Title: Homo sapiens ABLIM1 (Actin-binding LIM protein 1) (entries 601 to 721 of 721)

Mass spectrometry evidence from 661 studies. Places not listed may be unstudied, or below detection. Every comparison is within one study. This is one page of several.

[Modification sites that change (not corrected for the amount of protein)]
- S113 phosphorylation (J3QSX6): kinase-dead DYRK1A(K188R)-SFB vs wild-type DYRK1A-SFB overexpression [human RPE-1 retinal pigment epithelial cells]: 1.6× lower (n=4)
- S116 phosphorylation (J3QSX6): DYRK1A(WT)-SFB overexpression vs parental [human RPE-1 retinal pigment epithelial cells]: 1.6× higher (n=4)
- S116 phosphorylation (J3QSX6): kinase-dead DYRK1A(K188R)-SFB vs wild-type DYRK1A-SFB overexpression [human RPE-1 retinal pigment epithelial cells]: 1.5× lower (n=4)
- S209 phosphorylation (J3QSX6): lapatinib (24 h) vs DMSO [human OE19 oesophageal adenocarcinoma cells]: 3× higher (n=3)
- S209 phosphorylation (J3QSX6): DYRK1A(WT)-SFB overexpression vs parental [human RPE-1 retinal pigment epithelial cells]: 2.8× higher (n=4)
- S209 phosphorylation (J3QSX6): kinase-dead DYRK1A(K188R)-SFB vs wild-type DYRK1A-SFB overexpression [human RPE-1 retinal pigment epithelial cells]: 2× lower (n=4)
- S210 phosphorylation (J3QSX6): 4 days vs 0 min of differentiation [human pluripotent stem cells differentiating into cerebral organoids]: 1.4× higher (n=4)
- S210 phosphorylation (J3QSX6): 8 days vs 0 min of differentiation [human pluripotent stem cells differentiating into cerebral organoids]: 1.5× higher (n=4)
- S216 phosphorylation (O14639): 10% serum (10 min) vs untreated [human cardiac myocytes (HCM) in culture]: 5.4× lower (n=4)
- S216 phosphorylation (O14639): 10% serum (10 min) vs untreated [human DLD-1 cells]: 8.3× lower (n=4)
- S278 phosphorylation (J3QSX6): DYRK1A(WT)-SFB overexpression vs parental [human RPE-1 retinal pigment epithelial cells]: 2.1× higher (n=4)
- S278 phosphorylation (J3QSX6): kinase-dead DYRK1A(K188R)-SFB vs wild-type DYRK1A-SFB overexpression [human RPE-1 retinal pigment epithelial cells]: 1.9× lower (n=4)
- S329 phosphorylation (J3QSX6): DYRK1A(WT)-SFB overexpression vs parental [human RPE-1 retinal pigment epithelial cells]: 2.2× higher (n=4)
- S329 phosphorylation (J3QSX6): kinase-dead DYRK1A(K188R)-SFB vs wild-type DYRK1A-SFB overexpression [human RPE-1 retinal pigment epithelial cells]: 1.8× lower (n=4)
- S352 phosphorylation (O14639): DYRK1B-SFB overexpression (doxycycline, 36 h) vs DYRK1B control line [human RPE1 epithelial cells]: 1.3× higher (n=2)
- S352 phosphorylation (O14639): 10 µM ALGERNON (72 h) vs untreated [human U251 glioblastoma cells]: 1.8× lower (n=4)
- S367 phosphorylation (O14639): 10% serum (10 min) vs untreated [human cardiac myocytes (HCM) in culture]: 4.5× higher (n=4)
- S367 phosphorylation (O14639): MRTX1257 (72 h) vs DMSO [human NCI-H358 lung cancer cells]: 1.6× higher (n=4)
- S367 phosphorylation (O14639): cisplatin for 24 h vs untreated, V5-CT45 cells [human OVCAR5 ovarian cancer cells]: 4.5× higher (n=4)
- S422 phosphorylation (O14639): okadaic acid vs untreated [human retinal pigment epithelial cells]: 2.7× higher (n=3)
- S426 phosphorylation (O14639): 30 min anti-IgM stimulation vs unstimulated, both with DMSO solvent [human BL-2 Burkitt lymphoma cells]: 2.1× lower (n=2)
- S426 phosphorylation (O14639): MRTX1257 (24 h) vs DMSO [human NCI-H358 lung cancer cells]: 1.6× higher (n=4)
- S426 phosphorylation (O14639): MRTX1257 (72 h) vs DMSO [human NCI-H358 lung cancer cells]: 2.7× higher (n=4)
- S426 phosphorylation (O14639): MRTX1257 (72 h) vs DMSO [human SW837 colorectal cancer cells]: 1.4× higher (n=4)
- S426 phosphorylation (O14639): 10 µM L41 (72 h) vs untreated [human U251 glioblastoma cells]: 2.1× lower (n=4)
- S431 phosphorylation (O14639): hypoxia and glucose deprivation vs normoxia and glucose-replete [human 5637 bladder cancer cells]: 1.5× lower (n=3)
- S431 phosphorylation (O14639): 30 min anti-IgM stimulation vs unstimulated, both with DMSO solvent [human BL-2 Burkitt lymphoma cells]: 1.5× lower (n=2)
- S431 phosphorylation (O14639): advanced heart failure vs non-failing control [left ventricle myocardium of adult humans]: 1.5× lower (n=8)
- S431 phosphorylation (O14639): long-term estrogen-deprived (LTED) vs parental, both serum-starved and unstimulated [human MCF7 breast cancer cells]: 10× lower (n=3)
- S431 phosphorylation (O14639): tamoxifen-resistant (TAMR) vs parental, both serum-starved and unstimulated [human MCF7 breast cancer cells]: 5.7× lower (n=3)
- S431 phosphorylation (O14639): DYRK1B-SFB overexpression (doxycycline, 36 h) vs DYRK1B control line [human RPE1 epithelial cells]: 1.5× higher (n=2)
- S431 phosphorylation (O14639): 2 µM rosiglitazone vs solvent control [differentiated human SGBS adipocytes at day 12]: 3.6× lower (n=4)
- S431 phosphorylation (O14639): differentiated adipocytes (solvent) vs preadipocytes [differentiated human SGBS adipocytes at day 12 vs human SGBS preadipocytes]: 3.3× higher (n=4)
- S431 phosphorylation (O14639): MRTX1257 (72 h) vs DMSO [human SW837 colorectal cancer cells]: 1.5× higher (n=4)
- S431 phosphorylation (O14639): 10 µM L41 (72 h) vs untreated [human U251 glioblastoma cells]: 2.1× lower (n=4)
- S431 phosphorylation (O14639): 10 µM ALGERNON (72 h) vs untreated [human U251 glioblastoma cells]: 3.5× lower (n=4)
- S435 phosphorylation (O14639): 30 min anti-IgM stimulation vs unstimulated, both with DMSO solvent [human BL-2 Burkitt lymphoma cells]: 1.6× lower (n=2)
- S435 phosphorylation (O14639): 10% serum (10 min) vs untreated [human HaCaT cells]: 13× lower (n=4)
- S435 phosphorylation (O14639): advanced heart failure vs non-failing control [left ventricle myocardium of adult humans]: 2.6× lower (n=8)
- S435 phosphorylation (O14639): activation for 6 h vs unstimulated [human Jurkat T cells]: 1.9× higher (n=3)
- S435 phosphorylation (O14639): okadaic acid vs untreated [human retinal pigment epithelial cells]: 1.6× higher (n=3)
- S435 phosphorylation (O14639): MRTX1257 (72 h) vs DMSO [human SW837 colorectal cancer cells]: 2.7× higher (n=4)
- S435 phosphorylation (O14639): 10 µM L41 (72 h) vs untreated [human U251 glioblastoma cells]: 1.7× lower (n=4)
- S450 phosphorylation (O14639): 30 min anti-IgM stimulation vs unstimulated, both with DMSO solvent [human BL-2 Burkitt lymphoma cells]: 2.1× lower (n=2)
- S452 phosphorylation (O14639): hypoxia and glucose deprivation vs normoxia and glucose-replete [human 5637 bladder cancer cells]: 2.8× higher (n=3)
- S452 phosphorylation (O14639): carboplatin vs untreated, control siRNA [human 59M ovarian cancer cells]: 1.9× lower (n=4)
- S452 phosphorylation (O14639): CT45 siRNA vs control siRNA, carboplatin [human 59M ovarian cancer cells]: 1.9× higher (n=4)
- S452 phosphorylation (O14639): HBSS starvation (1 h) vs fed DMEM [human A549 cells]: 1.7× higher (n=6)
- S452 phosphorylation (O14639): CRP-XL (10 µg/ml, 5 min) vs resting [washed blood platelets from healthy adult volunteers]: 1.7× higher (n=5)
- S452 phosphorylation (O14639): MRTX1257 (24 h) vs DMSO [human NCI-H358 lung cancer cells]: 1.5× higher (n=4)
- S452 phosphorylation (O14639): MRTX1257 (72 h) vs DMSO [human NCI-H358 lung cancer cells]: 2.2× higher (n=4)
- S452 phosphorylation (O14639): Salmonella infection (30 min) vs uninfected [human HCT116 cells]: 1.9× higher (n=3)
- S452 phosphorylation (O14639): activation for 18 h vs unstimulated [human Jurkat T cells]: 1.6× lower (n=3)
- S452 phosphorylation (O14639): MRTX1257 (24 h) vs DMSO [human MIA PaCa-2 pancreatic cancer cells]: 1.4× higher (n=4)
- S452 phosphorylation (O14639): DYRK1B-SFB overexpression (doxycycline, 36 h) vs DYRK1B control line [human RPE1 epithelial cells]: 1.4× higher (n=2)
- S452 phosphorylation (O14639): MRTX1257 (72 h) vs DMSO [human SW837 colorectal cancer cells]: 1.7× higher (n=4)
- S455 phosphorylation (O14639): 10% serum (10 min) vs untreated [human DLD-1 cells]: 3.6× lower (n=4)
- S455 phosphorylation (O14639): MRTX1257 (24 h) vs DMSO [human NCI-H358 lung cancer cells]: 1.5× higher (n=4)
- S455 phosphorylation (O14639): 10% serum (10 min) vs untreated [human HepG2 cells]: 2.3× lower (n=4)
- S455 phosphorylation (O14639): cisplatin for 24 h vs untreated, V5 control cells [human OVCAR5 ovarian cancer cells]: 1.7× higher (n=4)
- S455 phosphorylation (O14639): MRTX1257 (72 h) vs DMSO [human SW837 colorectal cancer cells]: 3.1× higher (n=4)
- S455 phosphorylation (O14639): 10 µM ALGERNON (72 h) vs untreated [human U251 glioblastoma cells]: 3.4× lower (n=4)
- S458 phosphorylation (O14639): 10% serum (10 min) vs untreated [human cardiac myocytes (HCM) in culture]: 4.1× lower (n=4)
- S458 phosphorylation (O14639): VEGFA (15 min) vs untreated [human coronary artery endothelial cells in culture]: 2.7× lower (n=4)
- S458 phosphorylation (O14639): MRTX1257 (24 h) vs DMSO [human NCI-H358 lung cancer cells]: 1.5× higher (n=4)
- S458 phosphorylation (O14639): MRTX1257 (72 h) vs DMSO [human NCI-H358 lung cancer cells]: 1.8× higher (n=4)
- S458 phosphorylation (O14639): 10% serum (10 min) vs untreated [human HaCaT cells]: 2.5× lower (n=4)
- S458 phosphorylation (O14639): Salmonella infection (30 min) vs uninfected [human HCT116 cells]: 4.2× lower (n=3)
- S458 phosphorylation (O14639): Salmonella infection for 2 h vs 30 min [human HCT116 cells]: 2.1× higher (n=3)
- S465 phosphorylation (O14639): 10% serum (10 min) vs untreated [human DLD-1 cells]: 3.3× higher (n=4)
- S498 phosphorylation (O14639): advanced heart failure vs non-failing control [left ventricle myocardium of adult humans]: 2.4× lower (n=8)
- S540 phosphorylation (O14639): 30 min anti-IgM stimulation vs unstimulated, both with DMSO solvent [human BL-2 Burkitt lymphoma cells]: 1.4× lower (n=2)
- S540 phosphorylation (O14639): 10% serum (10 min) vs untreated [human HaCaT cells]: 3× lower (n=4)
- S540 phosphorylation (O14639): activation for 15 min vs unstimulated [human Jurkat T cells]: 2× lower (n=3)
- S540 phosphorylation (O14639): cisplatin for 24 h vs untreated, V5-CT45 cells [human OVCAR5 ovarian cancer cells]: 2.1× lower (n=4)
- S540 phosphorylation (O14639): vvDD-IL2 vaccinia virus infection vs mock [human PANC-1 pancreatic carcinoma cells]: 2× lower (n=4)
- S540 phosphorylation (O14639): USP7 inhibitor (2 h) vs untreated [human retinal pigment epithelial cells]: 1.3× higher (n=3)
- S540 phosphorylation (O14639): USP7 inhibitor (4 h) vs untreated [human retinal pigment epithelial cells]: 1.3× higher (n=2)
- S540 phosphorylation (O14639): DYRK1B-SFB overexpression (doxycycline, 36 h) vs DYRK1B control line [human RPE1 epithelial cells]: 1.4× higher (n=2)
- S586 phosphorylation (O14639): advanced heart failure vs non-failing control [left ventricle myocardium of adult humans]: 3.1× lower (n=8)
- S586 phosphorylation (O14639): cisplatin for 24 h vs untreated, V5 control cells [human OVCAR5 ovarian cancer cells]: quantified only in V5 cisplatin 24h (n=4)
- S586 phosphorylation (O14639): cisplatin for 24 h vs untreated, V5-CT45 cells [human OVCAR5 ovarian cancer cells]: quantified only in CT45 cisplatin 24h (n=4)
- S587 phosphorylation (O14639): CRP-XL (10 µg/ml, 5 min) vs resting [washed blood platelets from healthy adult volunteers]: 1.6× higher (n=5)
- S587 phosphorylation (O14639): advanced heart failure vs non-failing control [left ventricle myocardium of adult humans]: 2.5× lower (n=8)
- S587 phosphorylation (O14639): activation for 15 min vs unstimulated [human Jurkat T cells]: 1.8× higher (n=3)
- S655 phosphorylation (O14639): 30 min anti-IgM stimulation vs unstimulated, both with DMSO solvent [human BL-2 Burkitt lymphoma cells]: 2.4× higher (n=2)
- S655 phosphorylation (O14639): Prostetin (250 nM, 1 h) vs DMSO, both stimulated with bFGF [human D425 medulloblastoma cells]: 1.6× lower (n=3)
- S655 phosphorylation (O14639): MRTX1257 (24 h) vs DMSO [human NCI-H358 lung cancer cells]: 1.5× higher (n=4)
- S655 phosphorylation (O14639): MRTX1257 (72 h) vs DMSO [human NCI-H358 lung cancer cells]: 1.8× higher (n=4)
- S655 phosphorylation (O14639): advanced heart failure vs non-failing control [left ventricle myocardium of adult humans]: 2.1× lower (n=8)
- S655 phosphorylation (O14639): activation for 15 min vs unstimulated [human Jurkat T cells]: 1.6× lower (n=3)
- S655 phosphorylation (O14639): activation for 6 h vs unstimulated [human Jurkat T cells]: 1.9× lower (n=3)
- S655 phosphorylation (O14639): activation for 18 h vs unstimulated [human Jurkat T cells]: 1.6× lower (n=3)
- S655 phosphorylation (O14639): 500 nM HSND80 (24 h) vs DMSO [human MDA-MB-231 breast cancer cells]: 1.8× higher (n=4)
- S655 phosphorylation (O14639): DYRK1B-SFB overexpression (doxycycline, 36 h) vs DYRK1B control line [human RPE1 epithelial cells]: 3× higher (n=2)
- S655 phosphorylation (O14639): 10 µM ALGERNON (72 h) vs untreated [human U251 glioblastoma cells]: 1.8× lower (n=4)
- S677 phosphorylation (O14639): 10% serum (10 min) vs untreated [human cardiac myocytes (HCM) in culture]: 3× lower (n=4)
- S677 phosphorylation (O14639): 10% serum (10 min) vs untreated [human ML-1 cells]: 1.6× lower (n=4)
- S677 phosphorylation (O14639): ionizing irradiation vs untreated, RNA-Bee lysis [human U2OS osteosarcoma cells]: 1.9× higher (n=3)
- S706 phosphorylation (O14639): 30 min anti-IgM stimulation vs unstimulated, both with DMSO solvent [human BL-2 Burkitt lymphoma cells]: 1.6× higher (n=2)
- S706 phosphorylation (O14639): CRP-XL (10 µg/ml, 5 min) vs resting [washed blood platelets from healthy adult volunteers]: 1.4× lower (n=5)
- S706 phosphorylation (O14639): Prostetin (250 nM, 1 h) vs DMSO, both stimulated with bFGF [human D425 medulloblastoma cells]: 1.3× lower (n=3)
- S706 phosphorylation (O14639): orthochromatic stage vs polychromatophilic stage [FACS-sorted erythroid cells from in vitro differentiation of human CD34+ hematopoietic stem and progenitor cells]: 6.1× higher (n=4)
- S706 phosphorylation (O14639): long-term estrogen-deprived (LTED) vs parental, both serum-starved and unstimulated [human MCF7 breast cancer cells]: 6.6× lower (n=3)
- S706 phosphorylation (O14639): cisplatin for 24 h vs untreated, V5 control cells [human OVCAR5 ovarian cancer cells]: 1.8× lower (n=4)
- S706 phosphorylation (O14639): vvDD-IL2 vaccinia virus infection vs mock [human PANC-1 pancreatic carcinoma cells]: 1.4× lower (n=4)
- S706 phosphorylation (O14639): 2 µM rosiglitazone vs solvent control [differentiated human SGBS adipocytes at day 12]: 6.8× lower (n=4)
- S706 phosphorylation (O14639): 10 µM ALGERNON (72 h) vs untreated [human U251 glioblastoma cells]: 2.6× lower (n=4)
- S84 phosphorylation (J3QSX6): DYRK1A(WT)-SFB overexpression vs parental [human RPE-1 retinal pigment epithelial cells]: 4.9× higher (n=4)
- S84 phosphorylation (J3QSX6): kinase-dead DYRK1A(K188R)-SFB vs wild-type DYRK1A-SFB overexpression [human RPE-1 retinal pigment epithelial cells]: 3.6× lower (n=4)
- S89 phosphorylation (J3QSX6): DYRK1A(WT)-SFB overexpression vs parental [human RPE-1 retinal pigment epithelial cells]: 5.9× higher (n=4)
- S89 phosphorylation (J3QSX6): kinase-dead DYRK1A(K188R)-SFB vs wild-type DYRK1A-SFB overexpression [human RPE-1 retinal pigment epithelial cells]: 4.8× lower (n=4)
- S93 phosphorylation (J3QSX6): DYRK1A(WT)-SFB overexpression vs parental [human RPE-1 retinal pigment epithelial cells]: 3.7× higher (n=4)
- S93 phosphorylation (J3QSX6): kinase-dead DYRK1A(K188R)-SFB vs wild-type DYRK1A-SFB overexpression [human RPE-1 retinal pigment epithelial cells]: 2.7× lower (n=4)
- T351 phosphorylation (O14639): 10% serum (10 min) vs untreated [human BT-474 cells]: 53× lower (n=4)
- T351 phosphorylation (O14639): 10% serum (10 min) vs untreated [human MIA PaCa-2 cells]: 45× lower (n=4)
- T429 phosphorylation (O14639): USP7 inhibitor (4 h) vs untreated [human retinal pigment epithelial cells]: 1.4× higher (n=2)
- T429 phosphorylation (O14639): okadaic acid vs untreated [human retinal pigment epithelial cells]: 1.6× higher (n=3)
- T87 phosphorylation (J3QSX6): DYRK1A(WT)-SFB overexpression vs parental [human RPE-1 retinal pigment epithelial cells]: 3.7× higher (n=4)
- T87 phosphorylation (J3QSX6): kinase-dead DYRK1A(K188R)-SFB vs wild-type DYRK1A-SFB overexpression [human RPE-1 retinal pigment epithelial cells]: 2.7× lower (n=4)
- Y357 phosphorylation (O14639): 10% serum (10 min) vs untreated [human HaCaT cells]: 1.7× lower (n=4)